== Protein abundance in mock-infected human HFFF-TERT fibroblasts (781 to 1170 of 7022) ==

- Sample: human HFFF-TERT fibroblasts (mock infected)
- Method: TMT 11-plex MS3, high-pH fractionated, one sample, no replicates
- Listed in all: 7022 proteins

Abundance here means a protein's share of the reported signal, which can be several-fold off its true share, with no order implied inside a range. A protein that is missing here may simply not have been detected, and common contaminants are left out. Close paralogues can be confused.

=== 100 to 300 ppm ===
AAK1 [Q2M2I8]; ACAA2 [P42765]; ACACA [Q13085]; ACADM [P11310]; ACAN [P16112]; ACAP2 [Q15057]; ACAT1 [P24752]; ACBD3 [Q9H3P7]; ACO2 [Q99798]; ACOT7 [O00154]; ACOT9 [Q9Y305]; ACSL4 [O60488]; ACTR1B [P42025]; ADRM1 [Q16186]; ADSL [P30566]; AGPS [O00116]; AIFM1 [O95831].
AK2 [P54819]; AKAP12 [Q02952]; AKR1A1 [P14550]; AMPD2 [Q01433]; ANP32B [Q92688]; ANXA11 [P50995]; AP1G1 [O43747]; AP2A2 [O94973]; APPL2 [Q8NEU8]; ARFGAP3 [Q9NP61]; ARFGEF1 [Q9Y6D6]; ARHGAP1 [Q07960]; ARHGAP5 [Q13017]; ARHGEF12 [Q9NZN5]; ARIH1 [Q9Y4X5]; ARPC1A [Q92747]; ARPC3 [O15145].
ARPC5 [O15511]; ASAP1 [Q9ULH1]; ATP13A1 [Q9HD20]; ATP2A3 [Q93084]; ATP5F1C [P36542]; ATP5PD [O75947]; ATP6V1C1 [P21283]; ATRX [P46100]; ATXN2 [Q99700]; BAG2 [O95816]; BAZ1B [Q9UIG0]; BOD1L1 [Q8NFC6]; BRD4 [O60885]; BTF3 [P20290]; CAMK2D [Q13557]; CAP2 [P40123]; CAPZA1 [P52907].
CAPZA2 [P47755]; CBX3 [Q13185]; CC2D1A [Q6P1N0]; CCDC6 [Q16204]; CD2AP [Q9Y5K6]; CDC42 [P60953]; CDC5L [Q99459]; CEBPZ [Q03701]; CHCHD3 [Q9NX63]; CHD3 [Q12873]; CHMP4B [Q9H444]; CHORDC1 [Q9UHD1]; CNOT1 [A5YKK6]; CNP [P09543]; COL2A1 [P02458]; COLGALT1 [Q8NBJ5]; COPS4 [Q9BT78].
CORO1B [Q9BR76]; CPD [O75976]; CPT1A [P50416]; CRIM1 [Q9NZV1]; CS [O75390]; CTTNBP2NL [Q9P2B4]; CUL3 [Q13618]; CUX1 [P39880]; CYFIP2 [Q96F07]; DAG1 [Q14118]; DAP [P51397]; DBI [P07108]; DDX23 [Q9BUQ8]; DDX24 [Q9GZR7]; DGKA [P23743]; DHX38 [Q92620]; DLD [P09622].
DNAJA2 [O60884]; DNAJC3 [Q13217]; DNAJC7 [Q99615]; DNAJC8 [O75937]; DNM2 [P50570]; DNTTIP2 [Q5QJE6]; DOCK1 [Q14185]; DOCK5 [Q9H7D0]; DPP3 [Q9NY33]; DTYMK [P23919]; ECH1 [Q13011]; EDC4 [Q6P2E9]; EHBP1 [Q8NDI1]; EHD4 [Q9H223]; EIF3G [O75821]; EIF4A3 [P38919]; EML4 [Q9HC35].
ENO2 [P09104]; EPHA2 [P29317]; EPS15 [P42566]; EPS15L1 [Q9UBC2]; ERAP1 [Q9NZ08]; ERO1A [Q96HE7]; ERP29 [P30040]; ETFB [P38117]; EXOC4 [Q96A65]; EXOSC10 [Q01780]; FBL [P22087]; FBLIM1 [Q8WUP2]; FEN1 [P39748]; FKBP15 [Q5T1M5]; FNBP1 [Q96RU3]; FTSJ3 [Q8IY81]; FUBP3 [Q96I24].
FXR1 [P51114]; FYCO1 [Q9BQS8]; G3BP1 [Q13283]; G3BP2 [Q9UN86]; GALNT2 [Q10471]; GBF1 [Q92538]; GCC2 [Q8IWJ2]; GEMIN5 [Q8TEQ6]; GIGYF2 [Q6Y7W6]; GLO1 [Q04760]; GLRX3 [O76003]; GOLGA2 [Q08379]; GOLIM4 [O00461]; GOPC [Q9HD26]; GOT1 [P17174]; GREM1 [O60565]; GRPEL1 [Q9HAV7].
GSR [P00390]; GSTM1 [P09488]; GTF2I [P78347]; HARS1 [P12081]; HDAC2 [Q92769]; HDGFL2 [Q7Z4V5]; HEATR1 [Q9H583]; HERC4 [Q5GLZ8]; HEXB [P07686]; HK2 [P52789]; HLA-A [P04439]; HMGB2 [P26583]; HNRNPD [Q14103]; HPCAL1 [P37235]; HSPE1 [P61604]; HTATSF1 [O43719]; IDE [P14735].
IGF2BP2 [Q9Y6M1]; INF2 [Q27J81]; IPO7 [O95373]; IREB2 [P48200]; ITGA3 [P26006]; ITGA5 [P08648]; ITPR3 [Q14573]; JPT2 [Q9H910]; KANK2 [Q63ZY3]; KHDRBS1 [Q07666]; KIF15 [Q9NS87]; KIF4A [O95239]; KPNA1 [P52294]; KPNA3 [O00505]; LAMA4 [Q16363]; LAMB2 [P55268]; LDLR [P01130].
LETM1 [O95202]; LGALS3 [P17931]; LONP1 [P36776]; LRPAP1 [P30533]; LRRC47 [Q8N1G4]; LRRFIP2 [Q9Y608]; LTA4H [P09960]; LUM [P51884]; MACROH2A1 [O75367]; MAD1L1 [Q9Y6D9]; MAGED2 [Q9UNF1]; MANF [P55145]; MCAM [P43121]; MCM5 [P33992]; MCM7 [P33993]; MICAL3 [Q7RTP6]; MICU1 [Q9BPX6].
MIF [P14174]; MSH2 [P43246]; MSH6 [P52701]; MTA2 [O94776]; MTCL1 [Q9Y4B5]; MTHFD2 [P13995]; MTOR [P42345]; MTREX [P42285]; MYDGF [Q969H8]; MYO5A [Q9Y4I1]; NAMPT [P43490]; NAPG [Q99747]; NAT10 [Q9H0A0]; NBAS [A2RRP1]; NCAPD2 [Q15021]; NCAPH [Q15003]; NCOR2 [Q9Y618].
NEDD8 [Q15843]; NEMF [O60524]; NFKB1 [P19838]; NIBAN2 [Q96TA1]; NNMT [P40261]; NOP56 [O00567]; NT5E [P21589]; NUDT5 [Q9UKK9]; NUP133 [Q8WUM0]; NUP205 [Q92621]; NUP93 [Q8N1F7]; OAT [P04181]; OGT [O15294]; OPA1 [O60313]; OSBPL8 [Q9BZF1]; OXSR1 [O95747]; PACSIN2 [Q9UNF0].
PAK2 [Q13177]; PAPSS1 [O43252]; PARN [O95453]; PAWR [Q96IZ0]; PBRM1 [Q86U86]; PCBP2 [Q15366]; PCK2 [Q16822]; PCM1 [Q15154]; PDGFRB [P09619]; PDLIM4 [P50479]; PDXDC1 [Q6P996]; PEBP1 [P30086]; PFAS [O15067]; PFDN2 [Q9UHV9]; PGM2 [Q96G03]; PHB1 [P35232]; PHF3 [Q92576].
PHLDB1 [Q86UU1]; PHLDB2 [Q86SQ0]; PITPNB [P48739]; PITRM1 [Q5JRX3]; PLAA [Q9Y263]; PLCB3 [Q01970]; PLOD3 [O60568]; POLR2B [P30876]; POR [P16435]; PREP [P48147]; PRKCA [P17252]; PRMT1 [Q99873]; PRPF19 [Q9UMS4]; PRPF4 [O43172]; PRPF40A [O75400]; PSMA3 [P25788]; PSMA4 [P25789].
PSMA5 [P28066]; PSMB1 [P20618]; PSMB7 [Q99436]; PSMC4 [P43686]; PSMD13 [Q9UNM6]; PTBP1 [P26599]; PTBP3 [O95758]; PTMS [P20962]; PTPN13 [Q12923]; PUM1 [Q14671]; PXN [P49023]; PYGL [P06737]; RAB18 [Q9NP72]; RAB3GAP2 [Q9H2M9]; RAB5C [P51148]; RAB7A [P51149]; RAD21 [O60216].
RAD23B [P54727]; RALY [Q9UKM9]; RASA1 [P20936]; RBBP6 [Q7Z6E9]; RBM14 [Q96PK6]; RBM28 [Q9NW13]; RBM39 [Q14498]; RCC2 [Q9P258]; RCN1 [Q15293]; RCN2 [Q14257]; RFTN1 [Q14699]; RHOC [P08134]; RIF1 [Q5UIP0]; RNPEP [Q9H4A4]; RO60 [P10155]; RPA1 [P27694]; RPAP3 [Q9H6T3].
RPL14 [P50914]; RPL15 [P61313]; RPL28 [P46779]; RPL31 [P62899]; RPL32 [P62910]; RPL36AL [Q969Q0]; RPS12 [P25398]; RPS13 [P62277]; RPS21 [P63220]; RPS23 [P62266]; RPS24 [P62847]; RPS4Y1 [P22090]; RPS7 [P62081]; RPS8 [P62241]; RTRAF [Q9Y224]; RUVBL1 [Q9Y265]; S100A10 [P60903].
S100A11 [P31949]; SACS [Q9NZJ4]; SAFB [Q15424]; SAFB2 [Q14151]; SART1 [O43290]; SASH1 [O94885]; SCFD1 [Q8WVM8]; SCIN [Q9Y6U3]; SCP2 [P22307]; SCRN1 [Q12765]; SDHA [P31040]; SEC13 [P55735]; SEC16A [O15027]; SEC23IP [Q9Y6Y8]; SEC24C [P53992]; SET [Q01105]; SF3A3 [Q12874].
SH3BP4 [Q9P0V3]; SH3PXD2B [A1X283]; SKIC3 [Q6PGP7]; SLC25A24 [Q6NUK1]; SLTM [Q9NWH9]; SMARCA5 [O60264]; SMG1 [Q96Q15]; SNRNP70 [P08621]; SNRPA [P09012]; SNX1 [Q13596]; SNX12 [Q9UMY4]; SNX6 [Q9UNH7]; SNX9 [Q9Y5X1]; SOD1 [P00441]; SPARC [P09486]; SPATS2L [Q9NUQ6]; SRPRA [P08240].
SRSF1 [Q07955]; SSRP1 [Q08945]; STAG2 [Q8N3U4]; STAT3 [P40763]; STAU1 [O95793]; STOM [P27105]; STRAP [Q9Y3F4]; STT3A [P46977]; SUB1 [P53999]; SUCLG2 [Q96I99]; SUPT5H [O00267]; SUPT6H [Q7KZ85]; SYNC [Q9H7C4]; SYNJ2 [O15056]; TACC1 [O75410]; TAF15 [Q92804]; TBL2 [Q9Y4P3].
TCEAL3 [Q969E4]; TGOLN2 [O43493]; THBS2 [P35442]; THOC2 [Q8NI27]; TMED2 [Q15363]; TMF1 [P82094]; TMOD3 [Q9NYL9]; TMX3 [Q96JJ7]; TOMM70 [O94826]; TOP2A [P11388]; TPD52L2 [O43399]; TRIP12 [Q14669]; TRRAP [Q9Y4A5]; TUBB1 [Q9H4B7]; TUBB2A [Q13885]; UBE2N [P61088]; UBE2O [Q9C0C9].
UBE2V1 [Q13404]; UBTF [P17480]; UFL1 [O94874]; UNC45A [Q9H3U1]; UQCRC2 [P22695]; VBP1 [P61758]; WASF2 [Q9Y6W5]; WASHC5 [Q12768]; WNK1 [Q9H4A3]; XPNPEP1 [Q9NQW7]; XPO5 [Q9HAV4]; YAP1 [P46937]; YTHDF3 [Q7Z739]; ZC3HAV1 [Q7Z2W4]; ZMYND8 [Q9ULU4]; ZRANB2 [O95218].